Proteome of human cardiac fibroblasts exposed to control cardiomyocyte-conditioned medium [1-244 of 2443]

Primary human cardiac fibroblasts were cultured in medium conditioned by untreated human iPSC-derived cardiomyocytes, and their whole-cell proteins were measured. This is the reference state for fibroblasts exposed to medium from TGF-beta-treated cardiomyocytes, used to study how cardiomyocyte secretions drive fibroblast activation.

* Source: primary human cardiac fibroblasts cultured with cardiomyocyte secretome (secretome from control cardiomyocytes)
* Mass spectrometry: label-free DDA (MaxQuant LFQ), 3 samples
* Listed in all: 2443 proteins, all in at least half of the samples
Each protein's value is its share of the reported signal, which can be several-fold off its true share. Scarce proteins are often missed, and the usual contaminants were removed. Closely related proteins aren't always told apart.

1. VIM: 54000 ppm
2. ACTG1: 53000 ppm
3. FN1: 26000 ppm
4. MYH9: 26000 ppm
5. ANXA2/ANXA2P2: 22000 ppm
6. FLNA: 20000 ppm
7. PKM: 15000 ppm
8. GAPDH: 15000 ppm
9. TUBA1A/TUBA3D/TUBA3C/…: 14000 ppm
10. TUBB4B: 12000 ppm
11. AHNAK: 12000 ppm
12. EEF1A1/EEF1A1P5: 12000 ppm
13. ANXA5: 10000 ppm
14. HSPA5: 9700 ppm
15. SERPINH1: 9700 ppm
16. H4C1: 9600 ppm
17. ENO1: 9400 ppm
18. ACTN1: 9200 ppm
19. PLEC: 9100 ppm
20. HSP90B1: 7700 ppm
21. PPIA: 7600 ppm
22. LMNA: 6900 ppm
23. P4HB: 6900 ppm
24. CFL1: 6800 ppm
25. HSPA8: 6100 ppm
26. LDHA: 6100 ppm
27. ACTN4: 5500 ppm
28. EEF2: 5300 ppm
29. HSP90AA1: 5200 ppm
30. PFN1: 5100 ppm
31. TLN1: 5000 ppm
32. CLTC: 5000 ppm
33. H2AC14/H2AC12/H2AJ/…: 4900 ppm
34. PDIA3: 4900 ppm
35. COL6A3: 4800 ppm
36. ANXA1: 4700 ppm
37. ANXA6: 4600 ppm
38. TAGLN: 4400 ppm
39. HSPB1: 4400 ppm
40. ATP5F1B: 4300 ppm
41. ALDOA: 4300 ppm
42. TKT: 4300 ppm
43. PGK1: 4200 ppm
44. DPYSL2: 4000 ppm
45. MSN: 4000 ppm
46. VCL: 4000 ppm
47. HSPG2: 3900 ppm
48. H2BC21/H2BC3/H2BC17/…: 3800 ppm
49. CKAP4: 3700 ppm
50. ANPEP: 3600 ppm
51. IQGAP1: 3400 ppm
52. CTSD: 3300 ppm
53. TPI1: 3300 ppm
54. TUBB: 3300 ppm
55. DYNC1H1: 3200 ppm
56. GSTP1: 3200 ppm
57. VCP: 3100 ppm
58. HSPD1: 3000 ppm
59. ATP5F1A: 3000 ppm
60. PPIB: 3000 ppm
61. CALR: 3000 ppm
62. PRDX1: 2900 ppm
63. HSP90AB1: 2900 ppm
64. SPTBN1: 2700 ppm
65. NME2/NME1: 2600 ppm
66. FLNC: 2600 ppm
67. SPTAN1: 2600 ppm
68. CALD1: 2500 ppm
69. GANAB: 2400 ppm
70. WDR1: 2400 ppm
71. CAP1: 2300 ppm
72. AKR1B1: 2300 ppm
73. YWHAZ: 2300 ppm
74. GSN: 2200 ppm
75. MVP: 2200 ppm
76. EIF4A1: 2100 ppm
77. FLNB: 2000 ppm
78. TAGLN2: 1900 ppm
79. RPS27A/UBC/UBB: 1900 ppm
80. VDAC1: 1900 ppm
81. NPM1: 1900 ppm
82. LGALS1: 1800 ppm
83. SERPINE1: 1800 ppm
84. EEF1G: 1700 ppm
85. TUBB2A: 1700 ppm
86. RPS3: 1700 ppm
87. RACK1: 1700 ppm
88. UBA1: 1700 ppm
89. GDI2: 1600 ppm
90. HNRNPA2B1: 1600 ppm
91. FASN: 1600 ppm
92. G6PD: 1600 ppm
93. TGM2: 1600 ppm
94. ITGB1: 1600 ppm
95. PLS3: 1600 ppm
96. DPYSL3: 1600 ppm
97. RPN1: 1600 ppm
98. HNRNPA1/HNRNPA1L2/HNRNPA1L3: 1600 ppm
99. RRBP1: 1500 ppm
100. PALLD: 1500 ppm
101. MYOF: 1500 ppm
102. PGAM1: 1500 ppm
103. ACLY: 1500 ppm
104. ARHGDIA: 1400 ppm
105. PDIA6: 1400 ppm
106. ACTB: 1400 ppm
107. FSCN1: 1400 ppm
108. TPM4: 1400 ppm
109. THBS1: 1400 ppm
110. AKR1C1: 1400 ppm
111. COPA: 1400 ppm
112. LRP1: 1300 ppm
113. HNRNPK: 1300 ppm
114. ARF4: 1300 ppm
115. MAP1B: 1300 ppm
116. TUBB6: 1300 ppm
117. CCT2: 1300 ppm
118. RPN2: 1300 ppm
119. MAP4: 1300 ppm
120. MYL12A/MYL12B: 1300 ppm
121. HDLBP: 1300 ppm
122. PDIA4: 1300 ppm
123. NCL: 1300 ppm
124. PRDX6: 1200 ppm
125. CAVIN1: 1200 ppm
126. TXNDC5: 1200 ppm
127. SND1: 1200 ppm
128. CTSB: 1200 ppm
129. RPL4: 1200 ppm
130. RTN4: 1200 ppm
131. KRT7: 1200 ppm
132. MDH2: 1200 ppm
133. CLIC4: 1200 ppm
134. RPLP0/RPLP0P6: 1200 ppm
135. GARS1: 1100 ppm
136. VDAC2: 1100 ppm
137. CSRP1: 1100 ppm
138. HADHA: 1100 ppm
139. GPI: 1100 ppm
140. EIF5A/EIF5AL1: 1100 ppm
141. SOD2: 1100 ppm
142. CNN2: 1100 ppm
143. CCT3: 1100 ppm
144. CANX: 1100 ppm
145. H3C15: 1100 ppm
146. HNRNPU: 1100 ppm
147. CLIC1: 1100 ppm
148. LDHB: 1100 ppm
149. EEF1D: 1000 ppm
150. RPL3: 1000 ppm
151. SLC25A6: 1000 ppm
152. CCT5: 1000 ppm
153. RPS3A: 1000 ppm
154. COPB2: 990 ppm
155. PYGB: 990 ppm
156. ACTR3: 990 ppm
157. RAN: 980 ppm
158. COPB1: 970 ppm
159. RPS8: 970 ppm
160. SEPTIN2: 940 ppm
161. NT5E: 940 ppm
162. PFKP: 930 ppm
163. CCT6A: 910 ppm
164. CCT8: 910 ppm
165. PLOD1: 900 ppm
166. CSE1L: 900 ppm
167. PLOD2: 900 ppm
168. HNRNPA3: 890 ppm
169. HNRNPM: 890 ppm
170. HK1: 880 ppm
171. HSPA9: 860 ppm
172. HSPA1B/HSPA1A: 860 ppm
173. EPRS1: 850 ppm
174. PRKDC: 840 ppm
175. CCT4: 840 ppm
176. VAT1: 840 ppm
177. RPS13: 830 ppm
178. UGDH: 820 ppm
179. ARF1: 820 ppm
180. DDOST: 820 ppm
181. RPS2: 820 ppm
182. PARK7: 820 ppm
183. TUBB3: 820 ppm
184. FKBP10: 810 ppm
185. COL1A1: 810 ppm
186. HNRNPC: 800 ppm
187. RPL7A: 800 ppm
188. TCP1: 800 ppm
189. HYOU1: 790 ppm
190. RAB1A: 790 ppm
191. CCT7: 780 ppm
192. SYNCRIP: 780 ppm
193. RPS9: 780 ppm
194. AKR1A1: 780 ppm
195. COPG1: 780 ppm
196. RPS4X: 770 ppm
197. RPL10A: 770 ppm
198. COL6A1: 770 ppm
199. MYH10: 770 ppm
200. RPL5: 750 ppm
201. PDLIM7: 750 ppm
202. RPSA: 750 ppm
203. GLUD1/GLUD2: 750 ppm
204. ACTR2: 750 ppm
205. PEBP1: 750 ppm
206. PABPC1: 740 ppm
207. RPS16: 740 ppm
208. PLIN3: 740 ppm
209. RPL27: 740 ppm
210. CAPN2: 740 ppm
211. FERMT2: 730 ppm
212. RPS7: 730 ppm
213. RPS15A: 720 ppm
214. CYB5R3: 720 ppm
215. KRT18: 710 ppm
216. GNAI2: 710 ppm
217. PRDX5: 710 ppm
218. VCAN: 710 ppm
219. LRRC59: 700 ppm
220. ARPC2: 700 ppm
221. RPL13: 690 ppm
222. RNH1: 690 ppm
223. PRKCSH: 680 ppm
224. RPL7: 680 ppm
225. NQO1: 680 ppm
226. PRDX4: 670 ppm
227. FBN1: 660 ppm
228. LMAN1: 660 ppm
229. RPS17: 650 ppm
230. PTBP1: 650 ppm
231. NIBAN2: 650 ppm
232. SLC25A3: 650 ppm
233. IPO5: 650 ppm
234. SEC31A: 650 ppm
235. ARPC4: 640 ppm
236. SCARB2: 640 ppm
237. TALDO1: 640 ppm
238. HNRNPD: 640 ppm
239. RPL9: 640 ppm
240. UCHL1: 640 ppm
241. SEC23A: 630 ppm
242. RPL17: 630 ppm
243. CAPZB: 630 ppm
244. HSPA4: 630 ppm

The list looks like a mesenchymal cell. Vimentin, cytoplasmic actin, fibronectin, non-muscle myosin-9 and filamin-A lead, with the collagen chaperone SERPINH1, collagen VI, perlecan and transgelin also high.